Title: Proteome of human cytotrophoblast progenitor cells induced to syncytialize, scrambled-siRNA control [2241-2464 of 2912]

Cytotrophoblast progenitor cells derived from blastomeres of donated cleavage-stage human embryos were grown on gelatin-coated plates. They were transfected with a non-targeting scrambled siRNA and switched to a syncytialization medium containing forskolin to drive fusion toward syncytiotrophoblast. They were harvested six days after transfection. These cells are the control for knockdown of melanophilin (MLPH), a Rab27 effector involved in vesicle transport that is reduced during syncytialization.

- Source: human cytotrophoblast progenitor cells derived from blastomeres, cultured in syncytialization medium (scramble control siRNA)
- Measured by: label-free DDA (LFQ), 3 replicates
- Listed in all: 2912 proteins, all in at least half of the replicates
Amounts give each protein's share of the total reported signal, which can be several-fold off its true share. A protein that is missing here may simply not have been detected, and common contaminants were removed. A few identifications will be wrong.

2241. DCTN6 — 36 ppm
2242. GOLPH3 — 36 ppm
2243. MEIS1/MEIS2 — 35 ppm
2244. MRPS18B — 35 ppm
2245. CAVIN3 — 35 ppm
2246. ST3GAL1 — 35 ppm
2247. TOR1A — 35 ppm
2248. MYO9B — 35 ppm
2249. BCLAF1 — 35 ppm
2250. RNPS1 — 35 ppm
2251. ACADS — 35 ppm
2252. MRPL13 — 35 ppm
2253. NHP2 — 35 ppm
2254. PLCB3 — 35 ppm
2255. HCFC1 — 35 ppm
2256. GOLIM4 — 35 ppm
2257. GTF2F1 — 35 ppm
2258. EIF2B4 — 35 ppm
2259. PSAP — 35 ppm
2260. PCCB — 35 ppm
2261. DEGS1 — 35 ppm
2262. WDR82 — 35 ppm
2263. PIGT — 35 ppm
2264. ARSB — 35 ppm
2265. HS1BP3 — 35 ppm
2266. TMEM11 — 35 ppm
2267. ARFGAP2 — 35 ppm
2268. ZW10 — 35 ppm
2269. BAG6 — 35 ppm
2270. CDH2 — 35 ppm
2271. LPCAT1 — 35 ppm
2272. RBM12 — 35 ppm
2273. HACD2 — 34 ppm
2274. CUL4A — 34 ppm
2275. LHPP — 34 ppm
2276. GLT8D1 — 34 ppm
2277. GPD1L — 34 ppm
2278. MRPS31 — 34 ppm
2279. MRPS17 — 34 ppm
2280. NUP58 — 34 ppm
2281. RAB9A — 34 ppm
2282. ITGA4 — 34 ppm, detected in 2 of 3
2283. ANO10 — 34 ppm
2284. EEFSEC — 34 ppm
2285. UAP1 — 34 ppm
2286. STX7 — 34 ppm
2287. GOPC — 34 ppm
2288. PYM1 — 34 ppm
2289. SUPT16H — 34 ppm
2290. VPS26B — 34 ppm
2291. CHP1 — 34 ppm
2292. PRPSAP1 — 34 ppm
2293. DPP9 — 34 ppm
2294. STRA6 — 34 ppm
2295. GALNT7 — 33 ppm
2296. EXOC8 — 33 ppm
2297. VAC14 — 33 ppm
2298. MAP2K4 — 33 ppm
2299. MEAK7 — 33 ppm
2300. ARMCX3 — 33 ppm
2301. ASCC2 — 33 ppm
2302. NOLC1 — 33 ppm
2303. NAPG — 33 ppm
2304. GALNS — 33 ppm
2305. NEU1 — 33 ppm
2306. LIMD1 — 33 ppm
2307. GIPC1 — 33 ppm
2308. USP39 — 33 ppm
2309. MMUT — 33 ppm
2310. TMTC3 — 33 ppm
2311. NHLRC2 — 33 ppm
2312. NBAS — 33 ppm
2313. CLIP2 — 33 ppm
2314. CPSF7 — 33 ppm
2315. HIBCH — 33 ppm
2316. GMFB — 33 ppm, detected in 2 of 3
2317. PPP1R9B — 33 ppm, detected in 2 of 3
2318. PTPN12 — 33 ppm
2319. MSI2 — 33 ppm
2320. SMAP1 — 33 ppm
2321. RAP2B — 33 ppm, detected in 2 of 3
2322. COG1 — 33 ppm
2323. ABHD16A — 33 ppm
2324. CPA4 — 33 ppm, detected in 2 of 3
2325. WDR26 — 33 ppm
2326. CNOT1 — 33 ppm
2327. CSTF1 — 33 ppm
2328. ADAM10 — 32 ppm
2329. TPST1 — 32 ppm
2330. MCCC2 — 32 ppm
2331. NCK1 — 32 ppm
2332. MRPL38 — 32 ppm
2333. ACOT13 — 32 ppm, detected in 2 of 3
2334. ZNF326 — 32 ppm
2335. PACS1 — 32 ppm
2336. VPS45 — 32 ppm
2337. DNAJC11 — 32 ppm
2338. TKFC — 32 ppm
2339. PPAT — 32 ppm
2340. SLFN5 — 32 ppm
2341. ZFR — 32 ppm
2342. UBE2O — 32 ppm
2343. CNOT3 — 32 ppm
2344. PTDSS1 — 32 ppm
2345. MRPL4 — 32 ppm
2346. NUBP2 — 32 ppm
2347. ARHGEF7 — 32 ppm
2348. LDLR — 32 ppm
2349. RRAS2 — 32 ppm, detected in 2 of 3
2350. TBC1D23 — 32 ppm
2351. MTREX — 32 ppm
2352. NDUFB8 — 32 ppm
2353. PLEKHO2 — 32 ppm, detected in 2 of 3
2354. GNPAT — 32 ppm
2355. NAPRT — 31 ppm
2356. PPP1R21 — 31 ppm
2357. Q6ZSR9 Uncharacterized protein FLJ45252 — 31 ppm
2358. BABAM1 — 31 ppm
2359. MACROD1 — 31 ppm
2360. AKT1 — 31 ppm
2361. CRAT — 31 ppm
2362. HGF — 31 ppm
2363. KDELR2 — 31 ppm
2364. GK/GK3 — 31 ppm
2365. CRYZL1 — 31 ppm
2366. NUDT9 — 31 ppm
2367. BCCIP — 31 ppm
2368. ACY1 — 31 ppm, detected in 2 of 3
2369. TMEM205 — 31 ppm
2370. PDPR — 31 ppm
2371. IPO4 — 31 ppm
2372. POLR2B — 31 ppm
2373. CLPTM1L — 31 ppm
2374. CUL5 — 31 ppm
2375. DSG2 — 31 ppm
2376. AGPAT1 — 31 ppm
2377. TEX10 — 31 ppm
2378. NUP214 — 31 ppm
2379. MAN1A1 — 31 ppm
2380. ARPC5L — 31 ppm
2381. PRRC2A — 31 ppm
2382. KIAA2013 — 31 ppm
2383. GNPDA2 — 31 ppm
2384. BST2 — 31 ppm, detected in 2 of 3
2385. PNPT1 — 31 ppm
2386. NEK7 — 31 ppm
2387. NUP153 — 31 ppm
2388. RUSF1 — 31 ppm
2389. CHERP — 31 ppm
2390. PLPP3 — 31 ppm
2391. PKN2 — 31 ppm
2392. APPL1 — 30 ppm
2393. WASH3P/WASH2P/WASHC1/… — 30 ppm
2394. PBX1/PBX2 — 30 ppm
2395. EML3 — 30 ppm
2396. NQO2 — 30 ppm, detected in 2 of 3
2397. LAMB2 — 30 ppm
2398. SUPT5H — 30 ppm
2399. COPZ2 — 30 ppm
2400. MRPS27 — 30 ppm
2401. TM9SF1 — 30 ppm
2402. WDR5 — 30 ppm
2403. TXN2 — 30 ppm
2404. FAM114A2 — 30 ppm
2405. SNX12 — 30 ppm
2406. CTNNBL1 — 30 ppm
2407. UNC45A — 30 ppm
2408. VPS4A — 30 ppm
2409. MAPRE3 — 30 ppm, detected in 2 of 3
2410. RMDN3 — 30 ppm
2411. IST1 — 30 ppm, detected in 2 of 3
2412. HMBS — 30 ppm
2413. ENG — 29 ppm
2414. CD55 — 29 ppm, detected in 2 of 3
2415. GLRX5 — 29 ppm
2416. BCKDHA — 29 ppm
2417. RNF213 — 29 ppm
2418. SART1 — 29 ppm
2419. NIF3L1 — 29 ppm
2420. GTPBP1 — 29 ppm
2421. PPIH — 29 ppm
2422. PLCG1 — 29 ppm
2423. HAT1 — 29 ppm
2424. SMC3 — 29 ppm
2425. EGFR — 29 ppm, detected in 2 of 3
2426. TSPAN6 — 29 ppm
2427. BCAP29 — 29 ppm
2428. YIPF6 — 29 ppm, detected in 2 of 3
2429. RMDN1 — 29 ppm
2430. SLC1A4 — 29 ppm
2431. CASP6 — 29 ppm
2432. HDGFL3 — 29 ppm, detected in 2 of 3
2433. PEA15 — 29 ppm
2434. WASHC4 — 29 ppm
2435. ELOVL1 — 29 ppm
2436. TRIP12 — 29 ppm
2437. DDX3Y — 29 ppm
2438. PTGS1 — 29 ppm
2439. MGAT2 — 29 ppm
2440. CDC34 — 29 ppm
2441. RDH14 — 29 ppm
2442. SERPINB8 — 29 ppm
2443. RPRD1B — 29 ppm
2444. NES — 29 ppm
2445. MRPL1 — 29 ppm
2446. EMC8 — 28 ppm
2447. MRPS9 — 28 ppm
2448. PPCS — 28 ppm
2449. SYNJ2BP — 28 ppm
2450. DDX46 — 28 ppm
2451. DNAJC7 — 28 ppm
2452. DHX29 — 28 ppm
2453. ELMO2 — 28 ppm
2454. RRP12 — 28 ppm
2455. KDM1A — 28 ppm
2456. LMO7 — 28 ppm
2457. GIT2 — 28 ppm
2458. ABHD12 — 28 ppm
2459. ALAD — 28 ppm
2460. ELAC2 — 28 ppm, detected in 2 of 3
2461. SARS2 — 28 ppm
2462. ADI1 — 28 ppm
2463. SH3PXD2B — 28 ppm
2464. PXK — 28 ppm